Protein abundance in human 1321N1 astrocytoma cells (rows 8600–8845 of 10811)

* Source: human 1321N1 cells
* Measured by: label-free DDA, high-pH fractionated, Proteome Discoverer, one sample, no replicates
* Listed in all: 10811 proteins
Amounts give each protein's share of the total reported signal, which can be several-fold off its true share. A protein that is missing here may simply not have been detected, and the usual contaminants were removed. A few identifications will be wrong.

bMERB domain-containing protein 1 (BMERB1): 1.3 ppm; GRAM domain-containing protein 2B (GRAMD2B): 1.3 ppm; Mitogen-activated protein kinase kinase kinase 12 (MAP3K12): 1.3 ppm; Putative tenascin-XA (TNXA): 1.3 ppm; Glycerol-3-phosphate dehydrogenase [NAD(+)], cytoplasmic (GPD1): 1.3 ppm; Ribokinase (RBKS): 1.3 ppm; Transmembrane protein 132A (TMEM132A): 1.3 ppm; Forkhead box protein B1 (FOXB1): 1.3 ppm; Neurotrophin receptor-interacting factor homolog (ZNF274): 1.3 ppm; Guanylate cyclase soluble subunit alpha-2 (GUCY1A2): 1.3 ppm; NADP-dependent malic enzyme, mitochondrial (ME3): 1.3 ppm; Inversin (INVS): 1.3 ppm; Large ribosomal subunit protein bL36m (MRPL36): 1.3 ppm; Transmembrane protein 135 (TMEM135): 1.3 ppm; Polyisoprenoid diphosphate/phosphate phosphohydrolase PLPP6 (PLPP6): 1.3 ppm; Mesoderm induction early response protein 3 (MIER3): 1.3 ppm; Protein C3orf33 (C3orf33): 1.3 ppm; Keratin, type I cytoskeletal 20 (KRT20): 1.3 ppm; Zinc finger and BTB domain-containing protein 3 (ZBTB3): 1.3 ppm.
Homeobox protein Hox-D4 (HOXD4): 1.3 ppm; Dual specificity protein phosphatase 4 (DUSP4): 1.3 ppm; Polyprenal reductase (SRD5A3): 1.3 ppm; B-cell lymphoma 3 protein (BCL3): 1.3 ppm; Zinc finger protein 607 (ZNF607): 1.3 ppm; Serine/threonine-protein kinase LATS2 (LATS2): 1.3 ppm; ETS homologous factor (EHF): 1.3 ppm; Transcription initiation factor TFIID subunit 4B (TAF4B): 1.3 ppm; Protein NYNRIN (NYNRIN): 1.3 ppm; Tissue alpha-L-fucosidase (FUCA1): 1.3 ppm; CDC42 small effector protein 2 (CDC42SE2): 1.3 ppm; Multiple C2 and transmembrane domain-containing protein 2 (MCTP2): 1.3 ppm; Zinc finger protein 485 (ZNF485): 1.3 ppm; LysM and putative peptidoglycan-binding domain-containing protein 3 (LYSMD3): 1.2 ppm; Charged multivesicular body protein 4c (CHMP4C): 1.2 ppm; Coiled-coil domain-containing protein 66 (CCDC66): 1.2 ppm; Protein FMC1 homolog (FMC1): 1.2 ppm; Methylsterol monooxygenase 1 (MSMO1): 1.2 ppm; Cytoplasmic dynein 2 intermediate chain 1 (DYNC2I1): 1.2 ppm.
Neural proliferation differentiation and control protein 1 (NPDC1): 1.2 ppm; Methylcytosine dioxygenase TET2 (TET2): 1.2 ppm; Ankyrin repeat and BTB/POZ domain-containing protein 1 (ABTB1): 1.2 ppm; Myosin regulatory light polypeptide 9 (MYL9): 1.2 ppm; Tribbles homolog 3 (TRIB3): 1.2 ppm; Myoneurin (MYNN): 1.2 ppm; Transcription factor IIIA (GTF3A): 1.2 ppm; NEDD4-binding protein 2-like 2 (N4BP2L2): 1.2 ppm; Zinc finger protein 777 (ZNF777): 1.2 ppm; A-kinase-interacting protein 1 (AKIP1): 1.2 ppm; Transmembrane protein 128 (TMEM128): 1.2 ppm; Katanin-interacting protein (KATNIP): 1.2 ppm; Caveolin-2 (CAV2): 1.2 ppm; Mitogen-activated protein kinase 12 (MAPK12): 1.2 ppm; Protein FAM241B (FAM241B): 1.2 ppm; Zinc finger protein 773 (ZNF773): 1.2 ppm; Cytochrome c oxidase subunit 3 (MT-CO3): 1.2 ppm; Alpha-1,3-mannosyl-glycoprotein 4-beta-N-acetylglucosaminyltransferase A (MGAT4A): 1.2 ppm; Rho GTPase-activating protein 19 (ARHGAP19): 1.2 ppm.
Protein GPR108 (GPR108): 1.2 ppm; Cytoplasmic dynein 2 light intermediate chain 1 (DYNC2LI1): 1.2 ppm; Sprouty-related, EVH1 domain-containing protein 1 (SPRED1): 1.2 ppm; Immediate early response gene 2 protein (IER2): 1.2 ppm; Junctophilin-2 (JPH2): 1.2 ppm; SLAIN motif-containing protein 1 (SLAIN1): 1.2 ppm; Liver carboxylesterase 1 (CES1): 1.2 ppm; SH3 domain-binding protein 5 (SH3BP5): 1.2 ppm; R3H domain-containing protein 4 (R3HDM4): 1.2 ppm; BBSome complex member BBS7 (BBS7): 1.2 ppm; E3 ubiquitin-protein ligase CHFR (CHFR): 1.2 ppm; Protein ARV1 (ARV1): 1.2 ppm; Homeobox protein Hox-C9 (HOXC9): 1.2 ppm; Mothers against decapentaplegic homolog 6 (SMAD6): 1.2 ppm; NADH dehydrogenase [ubiquinone] 1 beta subcomplex subunit 2, mitochondrial (NDUFB2): 1.2 ppm; Exostosin-1 (EXT1): 1.2 ppm; Nuclear factor of activated T-cells, cytoplasmic 1 (NFATC1): 1.2 ppm; Ras and EF-hand domain-containing protein (RASEF): 1.2 ppm; Zinc finger protein 367 (ZNF367): 1.2 ppm.
Interferon-induced helicase C domain-containing protein 1 (IFIH1): 1.2 ppm; Phorbol-12-myristate-13-acetate-induced protein 1 (PMAIP1): 1.2 ppm; UBA-like domain-containing protein 1 (UBALD1): 1.2 ppm; Mesoderm-specific transcript homolog protein (MEST): 1.2 ppm; Alpha-internexin (INA): 1.2 ppm; B9 domain-containing protein 1 (B9D1): 1.2 ppm; E3 ubiquitin-protein ligase TRIM9 (TRIM9): 1.2 ppm; Dual specificity tyrosine-phosphorylation-regulated kinase 2 (DYRK2): 1.2 ppm; Protein FAM117A (FAM117A): 1.2 ppm; Serine/threonine-protein kinase Nek2 (NEK2): 1.2 ppm; Zinc finger protein PLAGL2 (PLAGL2): 1.2 ppm; Jerky protein homolog-like (JRKL): 1.2 ppm; Myb-related protein A (MYBL1): 1.2 ppm; Carboxypeptidase M (CPM): 1.2 ppm; Mesoderm induction early response protein 2 (MIER2): 1.2 ppm; Collagen alpha-1(VII) chain (COL7A1): 1.2 ppm; Zinc finger protein 707 (ZNF707): 1.2 ppm; Actin filament-associated protein 1-like 1 (AFAP1L1): 1.2 ppm; MARVEL domain-containing protein 2 (MARVELD2): 1.2 ppm.
Cilia- and flagella-associated protein 418 (CFAP418): 1.2 ppm; DNA cross-link repair 1A protein (DCLRE1A): 1.2 ppm; Arylsulfatase K (ARSK): 1.2 ppm; Zinc finger protein 331 (ZNF331): 1.2 ppm; von Willebrand factor A domain-containing protein 5A (VWA5A): 1.2 ppm; EEIG family member 2 (EEIG2): 1.2 ppm; Zinc finger protein 776 (ZNF776): 1.2 ppm; Zinc finger BED domain-containing protein 3 (ZBED3): 1.2 ppm; Beta-1,3-N-acetylglucosaminyltransferase radical fringe (RFNG): 1.2 ppm; Calcium-dependent secretion activator 1 (CADPS): 1.2 ppm; Ribitol-5-phosphate transferase FKTN (FKTN): 1.2 ppm; Single-strand selective monofunctional uracil DNA glycosylase (SMUG1): 1.2 ppm; Bridge-like lipid transfer protein family member 1 (BLTP1): 1.2 ppm; Guanine nucleotide-binding protein G(I)/G(S)/G(O) subunit gamma-7 (GNG7): 1.2 ppm; Dual specificity testis-specific protein kinase 2 (TESK2): 1.2 ppm; Threonine synthase-like 2 (THNSL2): 1.2 ppm; Zinc finger protein 581 (ZNF581): 1.2 ppm; Actin-binding protein IPP (IPP): 1.2 ppm; Zinc finger CCHC domain-containing protein 2 (ZCCHC2): 1.2 ppm.
Phosphatidylinositol 3,4,5-trisphosphate 5-phosphatase 1 (INPP5D): 1.2 ppm; Calcium-responsive transactivator (SS18L1): 1.2 ppm; Alpha-L-iduronidase (IDUA): 1.2 ppm; Homeobox protein Hox-B4 (HOXB4): 1.2 ppm; Peroxisomal membrane protein 11A (PEX11A): 1.2 ppm; IQ domain-containing protein E (IQCE): 1.2 ppm; Interferon regulatory factor 6 (IRF6): 1.2 ppm; TATA box-binding protein-associated factor RNA polymerase I subunit A (TAF1A): 1.2 ppm; Protein phosphatase 1D (PPM1D): 1.2 ppm; Protein S100-A3 (S100A3): 1.2 ppm; Cytochrome P450 7B1 (CYP7B1): 1.1 ppm; Kelch repeat and BTB domain-containing protein 7 (KBTBD7): 1.1 ppm; Rhomboid-related protein 4 (RHBDD1): 1.1 ppm; Mitochondrial inner membrane protein Mpv17 (MPV17): 1.1 ppm; Rho GTPase-activating protein 44 (ARHGAP44): 1.1 ppm; Extracellular sulfatase Sulf-2 (SULF2): 1.1 ppm; DNA repair protein XRCC2 (XRCC2): 1.1 ppm; F-box/LRR-repeat protein 20 (FBXL20): 1.1 ppm; UBA-like domain-containing protein 2 (UBALD2): 1.1 ppm.
V-set and immunoglobulin domain-containing protein 10 (VSIG10): 1.1 ppm; E3 ubiquitin-protein ligase SIAH2 (SIAH2): 1.1 ppm; Immediate early response gene 5 protein (IER5): 1.1 ppm; Connector enhancer of kinase suppressor of ras 1 (CNKSR1): 1.1 ppm; Peroxisome biogenesis factor 10 (PEX10): 1.1 ppm; Ankyrin repeat and SOCS box protein 9 (ASB9): 1.1 ppm; BCL11 transcription factor A (BCL11A): 1.1 ppm; Ubiquitin carboxyl-terminal hydrolase 31 (USP31): 1.1 ppm; Transforming growth factor-beta-induced protein ig-h3 (TGFBI): 1.1 ppm; Dual specificity protein phosphatase 9 (DUSP9): 1.1 ppm; Zinc finger protein 446 (ZNF446): 1.1 ppm; Zinc finger protein 562 (ZNF562): 1.1 ppm; Integrin beta-8 (ITGB8): 1.1 ppm; Sulfotransferase 1A4 (SULT1A4): 1.1 ppm; GPI alpha-1,2-mannosyltransferase 3 (PIGB): 1.1 ppm; Leukemia inhibitory factor (LIF): 1.1 ppm; Adherens junction-associated protein 1 (AJAP1): 1.1 ppm; DNA annealing helicase and endonuclease ZRANB3 (ZRANB3): 1.1 ppm; Sialidase-3 (NEU3): 1.1 ppm.
3',5'-cyclic-AMP phosphodiesterase 4B (PDE4B): 1.1 ppm; Protein phosphatase 1 regulatory subunit 12B (PPP1R12B): 1.1 ppm; GRB2-associated and regulator of MAPK protein 1 (GAREM1): 1.1 ppm; Semaphorin-3F (SEMA3F): 1.1 ppm; Uncharacterized protein C19orf44 (C19orf44): 1.1 ppm; Maltase-glucoamylase (MGAM): 1.1 ppm; Polyamine deacetylase HDAC10 (HDAC10): 1.1 ppm; Transmembrane channel-like protein 5 (TMC5): 1.1 ppm; Protein SERAC1 (SERAC1): 1.1 ppm; Zinc finger protein 280B (ZNF280B): 1.1 ppm; Guanine nucleotide-binding protein G(o) subunit alpha (GNAO1): 1.1 ppm; Lysine-rich coiled-coil protein 1 (KRCC1): 1.1 ppm; Ras-related protein Rab-38 (RAB38): 1.1 ppm; Zinc phosphodiesterase ELAC protein 1 (ELAC1): 1.1 ppm; DDB1- and CUL4-associated factor 12 (DCAF12): 1.1 ppm; Ankyrin repeat domain-containing protein 35 (ANKRD35): 1.1 ppm; Zinc finger protein 20 (ZNF20): 1.1 ppm; Voltage-dependent calcium channel beta subunit-associated regulatory protein (CBARP): 1.1 ppm; DNA-binding protein RFXANK (RFXANK): 1.1 ppm.
Glutathione peroxidase 7 (GPX7): 1.1 ppm; DET1 homolog (DET1): 1.1 ppm; Synaptic vesicle membrane protein VAT-1 homolog-like (VAT1L): 1.1 ppm; Transforming growth factor beta regulator 1 (TBRG1): 1.1 ppm; Zinc finger protein 518A (ZNF518A): 1.1 ppm; Myeloid cell surface antigen CD33 (CD33): 1.1 ppm; E3 ubiquitin-protein ligase TRIM7 (TRIM7): 1.1 ppm; F-box only protein 46 (FBXO46): 1.1 ppm; Small G protein signaling modulator 3 (SGSM3): 1.1 ppm; Suppressor of tumorigenicity 14 protein (ST14): 1.1 ppm; Sorting nexin-24 (SNX24): 1.1 ppm; CYFIP-related Rac1 interactor A (CYRIA): 1.1 ppm; Period circadian protein homolog 3 (PER3): 1.1 ppm; Glycogenin-2 (GYG2): 1.1 ppm; Zinc finger protein 623 (ZNF623): 1.1 ppm; Very long chain fatty acid elongase 1 (ELOVL1): 1.1 ppm; Lysosomal cobalamin transporter ABCD4 (ABCD4): 1.1 ppm; Inhibitor of growth protein 1 (ING1): 1.1 ppm; Divergent protein kinase domain 1A (DIPK1A): 1.1 ppm.
Dehydrodolichyl diphosphate synthase complex subunit NUS1 (NUS1): 1.1 ppm; 3-oxoacyl-[acyl-carrier-protein] reductase (CBR4): 1.1 ppm; Histidine protein methyltransferase 1 homolog (METTL18): 1.1 ppm; SLIT and NTRK-like protein 6 (SLITRK6): 1.1 ppm; Forkhead box protein J3 (FOXJ3): 1.1 ppm; Interferon-induced protein with tetratricopeptide repeats 3 (IFIT3): 1.1 ppm; Palmdelphin (PALMD): 1.1 ppm; Neurogranin (NRGN): 1.1 ppm; Fanconi anemia group F protein (FANCF): 1.1 ppm; Zinc finger protein 410 (ZNF410): 1.1 ppm; Kinase suppressor of Ras 1 (KSR1): 1.1 ppm; Torsin-4A (TOR4A): 1.1 ppm; Protein tyrosine phosphatase domain-containing protein 1 (PTPDC1): 1.1 ppm; Natural resistance-associated macrophage protein 2 (SLC11A2): 1.1 ppm; Zinc finger protein 700 (ZNF700): 1.1 ppm; 2-oxoglutarate and iron-dependent oxygenase domain-containing protein 2 (OGFOD2): 1.1 ppm; Caveolae-associated protein 3 (CAVIN3): 1.1 ppm; Gap junction beta-1 protein (GJB1): 1.1 ppm; Intraflagellar transport protein 80 homolog (IFT80): 1.1 ppm.
Tripartite motif-containing protein 46 (TRIM46): 1.1 ppm; Phospholipase A and acyltransferase 4 (PLAAT4): 1.1 ppm; Serine/arginine-rich splicing factor 8 (SRSF8): 1.1 ppm; Dynein regulatory complex subunit 4 (GAS8): 1.1 ppm; Ras and Rab interactor 3 (RIN3): 1.1 ppm; Coagulation factor XIII A chain (F13A1): 1.1 ppm; Zinc finger protein 1 homolog (ZFP1): 1.1 ppm; Cyclic GMP-AMP synthase (CGAS): 1.1 ppm; E3 ubiquitin-protein ligase RNF19A (RNF19A): 1.1 ppm; Fatty-acid amide hydrolase 1 (FAAH): 1.1 ppm; Choline transporter-like protein 4 (SLC44A4): 1.1 ppm; Integrin beta-6 (ITGB6): 1.1 ppm; Beta-1,4-galactosyltransferase 6 (B4GALT6): 1.1 ppm; Adenylate cyclase type 6 (ADCY6): 1.1 ppm; Transcription factor 7-like 2 (TCF7L2): 1.1 ppm; Zinc finger and BTB domain-containing protein 5 (ZBTB5): 1 ppm; Protein artemis (DCLRE1C): 1 ppm; E3 ubiquitin-protein ligase RNF166 (RNF166): 1 ppm; T-box transcription factor TBX3 (TBX3): 1 ppm.
Protein FAM133B (FAM133B): 1 ppm; Fanconi anemia group C protein (FANCC): 1 ppm; Protein O-mannosyl-transferase TMTC2 (TMTC2): 1 ppm; Zinc finger protein 317 (ZNF317): 1 ppm; Octanoyl-[acyl-carrier-protein]:protein N-octanoyltransferase LIPT2, mitochondrial (LIPT2): 1 ppm; Protein piccolo (PCLO): 1 ppm; Multiple epidermal growth factor-like domains protein 9 (MEGF9): 1 ppm; Tectonic-like complex member MKS1 (MKS1): 1 ppm; Vasoactive intestinal polypeptide receptor 1 (VIPR1): 1 ppm; Membrane-associated phosphatidylinositol transfer protein 2 (PITPNM2): 1 ppm; Sushi repeat-containing protein SRPX (SRPX): 1 ppm; Ankyrin repeat- and BTB/POZ domain-containing protein 3 (ABTB3): 1 ppm; Beta-1,4-galactosyltransferase 7 (B4GALT7): 1 ppm; Di-N-acetylchitobiase (CTBS): 1 ppm; General transcription factor 3C polypeptide 6 (GTF3C6): 1 ppm; Uncharacterized protein KIAA1958 (KIAA1958): 1 ppm; Zinc finger protein 544 (ZNF544): 1 ppm; Ras-related protein Rap-2a (RAP2A): 1 ppm.